Metabolites in blood plasma of Holstein dairy cows two weeks before calving

Blood plasma was taken from Holstein cows about two weeks before calving; the cows were housed in free stalls and fed a total mixed ration. These cows stayed free of metritis, a uterine infection marked by fetid, watery, reddish-brown discharge in the first days after calving, and served as healthy comparisons in a case-control study. First-lactation and older cows are both included. Plasma was profiled by untargeted gas chromatography time-of-flight mass spectrometry.

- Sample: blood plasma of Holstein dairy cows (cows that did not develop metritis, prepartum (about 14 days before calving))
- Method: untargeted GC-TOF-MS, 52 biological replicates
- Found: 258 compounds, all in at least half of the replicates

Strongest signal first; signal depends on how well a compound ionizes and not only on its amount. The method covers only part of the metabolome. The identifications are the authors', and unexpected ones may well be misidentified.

| rank | molecule |
| --- | --- |
| 1 | Urea |
| 2 | Glucose |
| 3 | Stearic acid |
| 4 | Valine |
| 5 | Leucine |
| 6 | Alanine |
| 7 | Lactic acid |
| 8 | Isoleucine |
| 9 | 3-Hydroxybutyric acid |
| 10 | Pyroglutamic acid |
| 11 | Glutamine |
| 12 | Cholesterol |
| 13 | Creatinine |
| 14 | Serine |
| 15 | Glycine |
| 16 | Fructose |
| 17 | Tyrosine |
| 18 | Proline |
| 19 | Mannose |
| 20 | Ornithine |
| 21 | Citric acid |
| 22 | Tryptophan |
| 23 | Glycerol |
| 24 | Phenylalanine |
| 25 | Palmitic acid |
| 26 | Phosphate |
| 27 | Hippuric acid |
| 28 | Histidine |
| 29 | Sarcosine |
| 30 | Benzoic acid |
| 31 | Glutamic acid |
| 32 | Threonine |
| 33 | Dihydroxyacetone |
| 34 | myo-Inositol |
| 35 | Pentadecanoic acid |
| 36 | Methionine |
| 37 | Lactose |
| 38 | trans-4-Hydroxyproline |
| 39 | Cellobiose |
| 40 | 2-Aminobutyric acid |
| 41 | Allantoic acid |
| 42 | 2-Ketoisocaproic acid |
| 43 | MG 18:1 |
| 44 | Tryptophol |
| 45 | Phenaceturic acid |
| 46 | Hydrocinnamic acid |
| 47 | 2-Hydroxybutyric acid |
| 48 | Lauric acid |
| 49 | Erythritol |
| 50 | Isopentadecanoic acid |
| 51 | Citrulline |
| 52 | Heptadecanoic acid |
| 53 | 1,5-Anhydroglucitol |
| 54 | 4-Hydroxyphenyllactic acid |
| 55 | Undecanoic acid |
| 56 | Pyruvic acid |
| 57 | alpha-Tocopherol |
| 58 | Lysine |
| 59 | 2-Oxoadipic acid |
| 60 | Glyceric acid |
| 61 | p-Coumaric acid |
| 62 | Pseudouridine |
| 63 | 2-Hydroxyvaleric acid |
| 64 | Methionine sulfoxide |
| 65 | Asparagine |
| 66 | Glycolic acid |
| 67 | Aspartic acid |
| 68 | 2-Ketoisovaleric acid |
| 69 | 2-Pyrrolidinone |
| 70 | Hydroxycarbamate |
| 71 | Uric acid |
| 72 | Xylitol |
| 73 | Xylose |
| 74 | Ribose |
| 75 | Isoleucyl-isoleucine |
| 76 | 3-Aminoisobutyric acid |
| 77 | 3-Hydroxypropionic acid |
| 78 | 2-Oxobutanoic acid |
| 79 | Cystine |
| 80 | Myristic acid |
| 81 | Cysteine |
| 82 | Ethanolamine |
| 83 | Myristoleic acid |
| 84 | Sorbitol |
| 85 | Lyxitol |
| 86 | Itaconic acid |
| 87 | 15-Methylhexadecanoic acid |
| 88 | Norvaline |
| 89 | Aminomalonic acid |
| 90 | Arachidic acid |
| 91 | 4-Hydroxybutyric acid |
| 92 | N-Acetylornithine |
| 93 | Glycerol 3-phosphate |
| 94 | Adipic acid |
| 95 | Isothreonic acid |
| 96 | Ala-Ala |
| 97 | Threonic acid |
| 98 | Linoleic acid |
| 99 | Arachidonic acid |
| 100 | Fucose |
| 101 | Pyrophosphate |
| 102 | beta-Alanine |
| 103 | 5-Aminovaleric acid |
| 104 | Succinic acid |
| 105 | Indole-3-propionic acid |
| 106 | Isocitric acid |
| 107 | Phenylacetic acid |
| 108 | Putrescine |
| 109 | 2-Hydroxyhexanoic acid |
| 110 | Malic acid |
| 111 | Kynurenine |
| 112 | Tagatose |
| 113 | Nicotinamide |
| 114 | MG 16:0 |
| 115 | Pipecolic acid |
| 116 | Behenic acid |
| 117 | Ribitol |
| 118 | 2-Aminoadipic acid |
| 119 | 2-Hydroxy-2-methylbutanoic acid |
| 120 | 2-Oxoglutaric acid |
| 121 | Fumaric acid |
| 122 | Oleic acid |
| 123 | 2-Hydroxyglutaric acid |
| 124 | Lyxose |
| 125 | Oxalic acid |
| 126 | Pimelic acid |
| 127 | Threitol |
| 128 | Nonadecanoic acid |
| 129 | Batyl alcohol |
| 130 | Spermidine |
| 131 | Maltose |
| 132 | Cholic acid |
| 133 | Shikimic acid |
| 134 | Parabanic acid |
| 135 | Xylulose |
| 136 | Thymidine |
| 137 | Glucose 1-phosphate |
| 138 | Succinic semialdehyde |
| 139 | p-Tolyl glucuronide |
| 140 | Indole-3-lactic acid |
| 141 | Squalene |
| 142 | 2-Deoxytetronic acid |
| 143 | Indole-3-acetic acid |
| 144 | Docosahexaenoic acid |
| 145 | Serotonin |
| 146 | Glycerol 3-galactoside |
| 147 | Trehalose |
| 148 | Ribonic acid |
| 149 | Guanidoacetic acid |
| 150 | 4-Hydroxyphenylacetic acid |
| 151 | Octadecanol |
| 152 | 2-Methylglyceric acid |
| 153 | 5-Hydroxynorvaline |
| 154 | MG 18:0 |
| 155 | Gluconic acid |
| 156 | N-Acetylglycine |
| 157 | Palmitoleic acid |
| 158 | Phytanic acid |
| 159 | Oleamide |
| 160 | Dehydroabietic acid |
| 161 | Caprolactam |
| 162 | Cytidine |
| 163 | Adenine |
| 164 | Uracil |
| 165 | 3-Phenyllactic acid |
| 166 | Lactamide |
| 167 | Aconitic acid |
| 168 | Phenylethylamine |
| 169 | Uridine |
| 170 | Glutaric acid |
| 171 | Cysteinylglycine |
| 172 | Glycerol 2-phosphate |
| 173 | N-Acetylmannosamine |
| 174 | 3-Ureidopropionic acid |
| 175 | Citramalic acid |
| 176 | 2-Deoxypentitol |
| 177 | Phosphoethanolamine |
| 178 | Catechol |
| 179 | Indoxyl sulfate |
| 180 | Galactinol |
| 181 | Mevalonic acid |
| 182 | Sophorose |
| 183 | Inosine |
| 184 | Glycyl-Tyrosine |
| 185 | Isoribose |
| 186 | Picolinic acid |
| 187 | N6,N6,N6-Trimethyllysine |
| 188 | 3-(4-Hydroxyphenyl)propionic acid |
| 189 | beta-Sitosterol |
| 190 | N-Acetylgalactosamine |
| 191 | Conduritol B epoxide |
| 192 | Lignoceric acid |
| 193 | Pyrrole-2-carboxylic acid |
| 194 | Erythrose |
| 195 | 1-Hexadecanol |
| 196 | Hexacosanoic acid |
| 197 | Gentiobiose |
| 198 | Homoserine |
| 199 | Cytosine |
| 200 | Nicotinic acid |
| 201 | N-Acetylaspartic acid |
| 202 | O-Acetylserine |
| 203 | Thymine |
| 204 | 3-Hydroxy-3-methylglutaric acid |
| 205 | 2,8-Dihydroxyquinoline |
| 206 | Ethanol phosphate |
| 207 | 3-Aminoglutaric acid |
| 208 | 2,5-Dihydroxypyrazine |
| 209 | Hypoxanthine |
| 210 | Lactitol |
| 211 | 2,6-Diaminopimelic acid |
| 212 | Lactobionic acid |
| 213 | Phosphoenolpyruvic acid |
| 214 | Inositol 4-phosphate |
| 215 | Glucaric acid |
| 216 | Pantothenic acid |
| 217 | Sucrose |
| 218 | Deoxycholic acid |
| 219 | Sphingosine |
| 220 | 5,6-Dihydrouracil |
| 221 | Gly-Pro |
| 222 | Malonic acid |
| 223 | Piperidone |
| 224 | Tyrosol |
| 225 | Urocanic acid |
| 226 | Ciliatine |
| 227 | 3-Hydroxypalmitic acid |
| 228 | AMP |
| 229 | Adenosine |
| 230 | Guanosine |
| 231 | Fructose 1-phosphate |
| 232 | N-Carbamoylaspartic acid |
| 233 | Methylmaleic acid |
| 234 | 5-Methoxytryptamine |
| 235 | Orotic acid |
| 236 | Xanthine |
| 237 | Xanthosine |
| 238 | 3-Phosphoglyceric acid |
| 239 | Lithocholic acid |
| 240 | Quinolinic acid |
| 241 | Ribose 5-phosphate |
| 242 | UDP-N-acetylglucosamine |
| 243 | 4-Aminobutyric acid |
| 244 | Fructose 6-phosphate |
| 245 | Pentitol |
| 246 | Deoxyguanosine |
| 247 | Phosphoserine |
| 248 | Glucose 6-phosphate |
| 249 | Gondoic acid |
| 250 | Galactose 6-phosphate |
| 251 | Taurine |
| 252 | Guanine |
| 253 | Ribulose 5-phosphate |
| 254 | Mannose 6-phosphate |
| 255 | Maltotriose |
| 256 | Melibiose |
| 257 | Lanosterol |
| 258 | Cholestenone |

Urea and glucose lead the list, followed by stearic acid, the branched-chain amino acids valine and leucine, alanine, lactic acid and the third branched-chain amino acid, isoleucine. The ketone body 3-hydroxybutyric acid ranks high, as expected in ruminants, which make it from rumen-derived butyrate. Peak heights in this method depend on each compound's derivatization and fragmentation, so ranks across different compounds are only approximate.